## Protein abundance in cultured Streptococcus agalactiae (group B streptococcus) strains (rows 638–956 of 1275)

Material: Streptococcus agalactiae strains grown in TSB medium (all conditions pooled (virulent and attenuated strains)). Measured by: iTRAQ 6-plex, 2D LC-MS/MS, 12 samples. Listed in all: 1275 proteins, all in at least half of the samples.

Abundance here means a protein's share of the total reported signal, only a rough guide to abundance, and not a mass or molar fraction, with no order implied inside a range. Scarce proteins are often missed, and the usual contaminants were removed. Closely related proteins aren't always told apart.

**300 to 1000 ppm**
- aroC (Chorismate synthase)
- carB (Carbamoyl phosphate synthase large chain)
- dtd (D-aminoacyl-tRNA deacylase)
- rsgA (Small ribosomal subunit biogenesis GTPase RsgA)
- SAG1633 (Putative ABC transporter ATP-binding protein SAG1633)
- WP_000007459.1 (hypothetical protein)
- WP_000011316.1 (sporulation protein)
- WP_000057247.1 (WXG100 family type VII secretion target)
- WP_000061344.1 (GTP pyrophosphokinase)
- WP_000100670.1 (geranylgeranyl pyrophosphate synthase)
- WP_000143479.1 (N-acetylmuramoyl-L-alanine amidase)
- WP_000159885.1 (S-ribosylhomocysteine lyase)
- WP_000162275.1 (Lj965 prophage superinfection immunity protein)
- WP_000166043.1 (dihydrofolate reductase)
- WP_000173347.1 (cysteine desulfurase)
- WP_000180266.1 (ribosomal RNA small subunit methyltransferase H)
- WP_000181212.1 (capsular polysaccharide biosynthesis protein)
- WP_000181804.1 (glycine betaine/L-proline ABC transporter ATP-binding protein)
- WP_000184098.1 (spermidine/putrescine import ATP-binding protein PotA)
- WP_000184297.1 (NUDIX domain-containing protein)
- WP_000196633.1 (Holliday junction branch migration DNA helicase RuvB)
- WP_000204940.1 (N utilization substance protein B)
- WP_000208365.1 (MFS transporter)
- WP_000210838.1 (glycerol dehydrogenase)
- WP_000221169.1 (HD domain-containing protein)
- WP_000222122.1 (bifunctional folylpolyglutamate synthase/dihydrofolate synthase)
- WP_000222749.1 (glutamine amidotransferase)
- WP_000239229.1 (DUF3042 domain-containing protein)
- WP_000241103.1 (glycosyltransferase family 2 protein)
- WP_000250853.1 (O-methyltransferase)
- WP_000254063.1 (dihydroorotate dehydrogenase)
- WP_000256306.1 (LacI family transcriptional regulator)
- WP_000323506.1 (ABC transporter ATP-binding protein)
- WP_000357892.1 (DNA-binding response regulator)
- WP_000368097.1 (HIT family protein)
- WP_000371297.1 (hypothetical protein)
- WP_000379626.1 (KH domain-containing protein)
- WP_000390093.1 (phosphoenolpyruvate synthase regulatory protein)
- WP_000406594.1 (RluA family pseudouridine synthase)
- WP_000429358.1 (glycine/betaine ABC transporter permease)
- WP_000434612.1 (PTS beta-glucoside transporter subunit IIBCA)
- WP_000453154.1 (2-deoxyribose-5-phosphate aldolase)
- WP_000456088.1 (chromosome partitioning protein ParB)
- WP_000459240.1 (hypothetical protein)
- WP_000492950.1 (magnesium transporter CorA family protein)
- WP_000526762.1 (cytidine deaminase)
- WP_000532903.1 (YebC/PmpR family DNA-binding transcriptional regulator)
- WP_000542450.1 (aspartate-semialdehyde dehydrogenase)
- WP_000559000.1 (N-acetyltransferase)
- WP_000568316.1 (cystathionine beta-lyase)
- WP_000582588.1 (hypothetical protein)
- WP_000590543.1 (PTS fructose transporter subunit IIB)
- WP_000633102.1 (HAD family hydrolase)
- WP_000668253.1 (D-ribose ABC transporter substrate-binding protein)
- WP_000687215.1 (sugar ABC transporter ATP-binding protein)
- WP_000688172.1 (4-diphosphocytidyl-2C-methyl-D-erythritol kinase)
- WP_000690921.1 (bifunctional riboflavin kinase/FAD synthetase)
- WP_000716721.1 (alpha-glucosidase)
- WP_000723856.1 (alpha/beta hydrolase)
- WP_000731522.1 (DUF1310 domain-containing protein)
- WP_000739331.1 (phosphate ABC transporter substrate-binding protein)
- WP_000744293.1 (diacylglycerol kinase)
- WP_000751930.1 (membrane protein insertase YidC)
- WP_000763690.1 (PTS mannose/fructose/sorbose transporter subunit IIC)
- WP_000764052.1 (ABC transporter permease)
- WP_000804611.1 (alpha/beta hydrolase)
- WP_000812121.1 (magnesium transporter CorA family protein)
- WP_000820352.1 (glutamate 5-kinase)
- WP_000891276.1 (amino acid ABC transporter ATP-binding protein)
- WP_000914218.1 (MFS transporter)
- WP_000926633.1 (DNA helicase RecG)
- WP_000968655.1 (nucleoid-associated protein)
- WP_001008574.1 (class I SAM-dependent methyltransferase)
- WP_001021191.1 (transcription-repair coupling factor)
- WP_001034427.1 (arginine repressor)
- WP_001039193.1 (DUF1836 domain-containing protein)
- WP_001044158.1 (ferredoxin--NADP(+) reductase)
- WP_001058331.1 (type I pantothenate kinase)
- WP_001065469.1 (cell wall metabolism sensor histidine kinase VicK)
- WP_001071299.1 (amino acid ABC transporter permease)
- WP_001080741.1 (DeoR/GlpR transcriptional regulator)
- WP_001085195.1 (DNA repair protein RadA)
- WP_001085659.1 (30S ribosomal protein S14)
- WP_001116199.1 (lactoylglutathione lyase)
- WP_001135934.1 (type I restriction endonuclease subunit S)
- WP_001140526.1 (DUF448 domain-containing protein)
- WP_001205489.1 (hypothetical protein)
- WP_001231102.1 (YvcK family protein)
- WP_001231482.1 (GrpB family protein)
- WP_001238960.1 (CCA-adding enzyme)
- WP_001262599.1 (16S rRNA (cytosine(967)-C(5))-methyltransferase RsmB)
- WP_001265622.1 (50S ribosomal protein L33)
- WP_001279326.1 (ABC transporter ATP-binding protein)
- WP_001288036.1 (CsbD family protein)
- WP_001290916.1 (rhodanese domain-containing protein)
- WP_001873447.1 (DNA primase)
- WP_001873502.1 (tRNA pseudouridine(55) synthase TruB)
- WP_001878546.1 (hypothetical protein)

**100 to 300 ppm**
- add (Adenosine deaminase)
- folE (GTP cyclohydrolase 1)
- mutS (DNA mismatch repair protein MutS)
- nadK (NAD kinase)
- pth (Peptidyl-tRNA hydrolase)
- ruvA (Holliday junction branch migration complex subunit RuvA)
- uvrC (UvrABC system protein C)
- WP_000002661.1 (class I SAM-dependent methyltransferase)
- WP_000005645.1 (metal-sulfur cluster assembly factor)
- WP_000011926.1 (iron export ABC transporter permease subunit FetB)
- WP_000013400.1 (copper-translocating P-type ATPase)
- WP_000033788.1 (hypothetical protein)
- WP_000042126.1 (amino acid permease)
- WP_000042576.1 (sensor histidine kinase)
- WP_000049186.1 (deoxyuridine 5'-triphosphate nucleotidohydrolase)
- WP_000054435.1 (ABC transporter ATP-binding protein)
- WP_000056607.1 (preprotein translocase subunit YajC)
- WP_000056777.1 (hypothetical protein)
- WP_000057521.1 (50S ribosomal protein L33)
- WP_000060306.1 (ABC transporter permease)
- WP_000068054.1 (ATP synthase epsilon chain)
- WP_000073157.1 (collagenase-like protease)
- WP_000074512.1 (chromosome replication initiation protein)
- WP_000076874.1 (DNA-binding response regulator)
- WP_000079341.1 (DUF956 domain-containing protein)
- WP_000089337.1 (LytR family transcriptional regulator)
- WP_000118223.1 (hypothetical protein)
- WP_000120348.1 (cupin domain-containing protein)
- WP_000124582.1 (NAD(P)-dependent oxidoreductase)
- WP_000129510.1 (tRNA guanosine(34) transglycosylase Tgt)
- WP_000136424.1 (ribosome silencing factor)
- WP_000136503.1 (sugar O-acetyltransferase)
- WP_000137036.1 (bifunctional acetaldehyde-CoA/alcohol dehydrogenase)
- WP_000161684.1 (hydroxymethylglutaryl-CoA reductase, degradative)
- WP_000162286.1 (histidine kinase)
- WP_000162324.1 (Cof-type HAD-IIB family hydrolase)
- WP_000168898.1 (haloacid dehalogenase)
- WP_000178080.1 (hypothetical protein)
- WP_000184894.1 (type 2 isopentenyl-diphosphate Delta-isomerase)
- WP_000185920.1 (PTS transporter subunit IIC)
- WP_000192298.1 (DNA-binding response regulator)
- WP_000207505.1 (RNA methyltransferase)
- WP_000208946.1 (DUF2815 domain-containing protein)
- WP_000210672.1 (ABC transporter ATP-binding protein)
- WP_000214743.1 (carbonic anhydrase)
- WP_000219405.1 (deacetylase SIR2)
- WP_000221659.1 (DNA replication protein DnaD)
- WP_000225972.1 (LacI family transcriptional regulator)
- WP_000230131.1 (amino acid ABC transporter ATP-binding protein)
- WP_000236202.1 (ABC transporter permease)
- WP_000237569.1 (VOC family protein)
- WP_000241490.1 (hypothetical protein)
- WP_000244914.1 (class I SAM-dependent methyltransferase)
- WP_000245858.1 (TetR family transcriptional regulator)
- WP_000248364.1 (tellurite resistance methyltransferase TehB)
- WP_000259017.1 (hypothetical protein)
- WP_000275473.1 (dihydroorotase)
- WP_000284171.1 (hypothetical protein)
- WP_000287944.1 (arsenate reductase family protein)
- WP_000344993.1 (NUDIX hydrolase)
- WP_000345942.1 (Fis family transcriptional regulator)
- WP_000348826.1 (diphosphomevalonate decarboxylase)
- WP_000353149.1 (ABC transporter ATP-binding protein)
- WP_000354837.1 (LysR family transcriptional regulator)
- WP_000356660.1 (DNA-binding protein)
- WP_000358198.1 (DNA replication initiation control protein YabA)
- WP_000365227.1 (DUF4298 domain-containing protein)
- WP_000365655.1 (phenylalanine--tRNA ligase subunit alpha)
- WP_000376721.1 (NUDIX domain-containing protein)
- WP_000378349.1 (glutamate racemase)
- WP_000384860.1 (type II toxin-antitoxin system RelE/ParE family toxin)
- WP_000384867.1 (S4 domain-containing protein YaaA)
- WP_000389617.1 (MFS transporter)
- WP_000389986.1 (HlyC/CorC family transporter)
- WP_000402075.1 (putative DNA-binding protein)
- WP_000403526.1 (ABC transporter ATP-binding protein)
- WP_000410400.1 (NCS2 family permease)
- WP_000411444.1 (DUF4176 domain-containing protein)
- WP_000412413.1 (5-formyltetrahydrofolate cyclo-ligase)
- WP_000416612.1 (haloacid dehalogenase)
- WP_000418426.1 (DNA-directed RNA polymerase subunit delta)
- WP_000427224.1 (FRG domain-containing protein)
- WP_000428964.1 (glycosyltransferase family 1 protein)
- WP_000448289.1 (hypothetical protein)
- WP_000449636.1 (GTP pyrophosphokinase)
- WP_000451609.1 (ATP-dependent RecD-like DNA helicase)
- WP_000468345.1 (accessory Sec system protein Asp1)
- WP_000469560.1 (isoprenyl transferase)
- WP_000472841.1 (thiol reductant ABC exporter subunit CydC)
- WP_000481819.1 (ABC transporter ATP-binding protein)
- WP_000489520.1 (sensor histidine kinase)
- WP_000510606.1 (energy-coupling factor transporter ATPase)
- WP_000510901.1 (PH domain-containing protein)
- WP_000517852.1 (hypothetical protein)
- WP_000523795.1 (acyl-ACP thioesterase)
- WP_000560703.1 (CBS domain-containing protein)
- WP_000564879.1 (YSIRK-targeted surface antigen transcriptional regulator)
- WP_000567423.1 (tRNA1(Val) (adenine(37)-N6)-methyltransferase)
- WP_000569599.1 (DUF948 domain-containing protein)
- WP_000586353.1 (phosphorylase)
- WP_000588846.1 (large conductance mechanosensitive channel protein MscL)
- WP_000589685.1 (phosphoserine phosphatase SerB)
- WP_000590363.1 (PTS sugar transporter subunit IIB)
- WP_000591161.1 (arsenate reductase)
- WP_000592391.1 (peptidase)
- WP_000593175.1 (hypothetical protein)
- WP_000593336.1 (Cof-type HAD-IIB family hydrolase)
- WP_000594351.1 (ABC transporter permease)
- WP_000595814.1 (phosphopantothenoylcysteine decarboxylase)
- WP_000598067.1 (hypothetical protein)
- WP_000598176.1 (serine hydrolase)
- WP_000598965.1 (ABC transporter permease)
- WP_000602781.1 (thioredoxin)
- WP_000602956.1 (cardiolipin synthase)
- WP_000609039.1 (accessory Sec system glycosylation chaperone GtfB)
- WP_000617815.1 (TIGR03943 family protein)
- WP_000625941.1 (alanine racemase)
- WP_000632621.1 (hypothetical protein)
- WP_000634087.1 (pyridoxal phosphate-dependent aminotransferase)
- WP_000640707.1 (methionine adenosyltransferase)
- WP_000659574.1 (sugar transferase)
- WP_000661526.1 (ribonuclease 3)
- WP_000664683.1 (phosphatidate cytidylyltransferase)
- WP_000681579.1 (L-serine ammonia-lyase, iron-sulfur-dependent, subunit beta)
- WP_000683737.1 (pyridine nucleotide-disulfide oxidoreductase)
- WP_000686156.1 (galactose-6-phosphate isomerase)
- WP_000686634.1 (UDP-N-acetylglucosamine--LPS N-acetylglucosamine transferase)
- WP_000690175.1 (hypothetical protein)
- WP_000697630.1 (DNA-binding response regulator)
- WP_000699621.1 (DNA-binding response regulator)
- WP_000705140.1 (class I SAM-dependent methyltransferase)
- WP_000706190.1 (insulinase family protein)
- WP_000708156.1 (LytR family transcriptional regulator)
- WP_000710500.1 (DUF2207 domain-containing protein)
- WP_000714456.1 (transporter)
- WP_000716170.1 (sensor histidine kinase)
- WP_000716832.1 (FAD-binding oxidoreductase)
- WP_000717749.1 (ribonuclease M5)
- WP_000727597.1 (neuD protein)
- WP_000735504.1 (hypothetical protein)
- WP_000739808.1 (D-alanyl-D-alanine carboxypeptidase)
- WP_000751414.1 (glycosyl transferase)
- WP_000754818.1 (low molecular weight phosphotyrosine protein phosphatase)
- WP_000755490.1 (acylphosphatase)
- WP_000770240.1 (sensor histidine kinase)
- WP_000772014.1 (3-phosphoshikimate 1-carboxyvinyltransferase)
- WP_000772174.1 (phosphoribosylamine--glycine ligase)
- WP_000778226.1 (MsnO8 family LLM class oxidoreductase)
- WP_000790869.1 (peptide ABC transporter substrate-binding protein)
- WP_000791116.1 (sensor histidine kinase)
- WP_000792760.1 (hypothetical protein)
- WP_000808016.1 (pyruvate formate lyase-activating protein)
- WP_000818565.1 (hypothetical protein)
- WP_000819596.1 (serine/threonine transporter SstT)
- WP_000826945.1 (ABC transporter ATP-binding protein)
- WP_000835881.1 (DUF1310 domain-containing protein)
- WP_000859501.1 (hypothetical protein)
- WP_000863792.1 (esterase family protein)
- WP_000866350.1 (glycosyl transferase family 1)
- WP_000866962.1 (DNA-binding response regulator)
- WP_000867341.1 (glycosyltransferase family 2 protein)
- WP_000895132.1 (hypothetical protein)
- WP_000898844.1 (sensor histidine kinase)
- WP_000909523.1 (deoxynucleoside kinase)
- WP_000912307.1 (ABC transporter ATP-binding protein)
- WP_000913272.1 (hypothetical protein)
- WP_000915478.1 (YitT family protein)
- WP_000936162.1 (GntR family transcriptional regulator)
- WP_000939688.1 (gfo/Idh/MocA family oxidoreductase)
- WP_000958131.1 (ribosome assembly RNA-binding protein YhbY)
- WP_000964341.1 (tRNA (adenosine(37)-N6)-threonylcarbamoyltransferase complex ATPase subunit type 1 TsaE)
- WP_000966735.1 (recombination protein RecR)
- WP_000981485.1 (YggS family pyridoxal phosphate-dependent enzyme)
- WP_000985641.1 (CtsR family transcriptional regulator)
- WP_000992189.1 (phosphate ABC transporter, permease protein PstA)
- WP_001003543.1 (phosphohydrolase)
- WP_001007722.1 (metallophosphoesterase)
- WP_001018624.1 (hypothetical protein)
- WP_001025683.1 (LysR family transcriptional regulator)
- WP_001031781.1 (N-acetyltransferase)
- WP_001035541.1 (sugar ABC transporter permease)
- WP_001053051.1 (sucrose-6-phosphate hydrolase)
- WP_001061004.1 (N-acetyltransferase)
- WP_001067089.1 (NADH-dependent flavin oxidoreductase)
- WP_001079334.1 (hypothetical protein)
- WP_001081538.1 (AI-2E family transporter)
- WP_001085245.1 (carbamoyl phosphate synthase small subunit)
- WP_001085698.1 (30S ribosomal protein S14 type Z)
- WP_001092618.1 (hypothetical protein)
- WP_001094117.1 (FMN-dependent NADH-azoreductase)
- WP_001097380.1 (XRE family transcriptional regulator)
- WP_001104587.1 (ABC transporter permease)
- WP_001117229.1 (tautomerase)
- WP_001125940.1 (50S ribosomal protein L35)
- WP_001138859.1 (bacteriocin immunity protein)
- WP_001167085.1 (acetyltransferase)
- WP_001204138.1 (streptomycin resistance protein)
- WP_001209318.1 (hypothetical protein)
- WP_001218456.1 (SUF system NifU family Fe-S cluster assembly protein)
- WP_001219475.1 (glycosyltransferase family 4 protein)
- WP_001220331.1 (homoserine kinase)
- WP_001220907.1 (acyltransferase)
- WP_001222601.1 (LysR family transcriptional regulator)
- WP_001223122.1 (TIGR00730 family Rossman fold protein)
- WP_001227931.1 (ABC transporter ATP-binding protein)
- WP_001234967.1 (RNA-binding S4 domain-containing protein)
- WP_001239184.1 (DUF402 domain-containing protein)
- WP_001253841.1 (nickel ABC transporter, nickel/metallophore periplasmic binding protein)
- WP_001262295.1 (amidohydrolase)
- WP_001263776.1 (beta-1,6-galactofuranosyltransferase)
- WP_001266830.1 (16S rRNA (guanine(966)-N(2))-methyltransferase RsmD)
- WP_001269501.1 (metal ABC transporter ATP-binding protein)
- WP_001275291.1 (cytochrome d ubiquinol oxidase subunit II)
- WP_001279899.1 (PTS-dependent dihydroxyacetone kinase phosphotransferase subunit DhaM)
- WP_001293700.1 (NADP-dependent malic enzyme)
- WP_001865622.1 (50S ribosomal protein L18)
- WP_001868561.1 (carbamoyl phosphate synthase large subunit)
- WP_001873653.1 (pyrroline-5-carboxylate reductase)
- WP_001932905.1 (class C sortase)
- WP_001933178.1 (hypothetical protein)
- WP_071659924.1 (transcriptional regulator)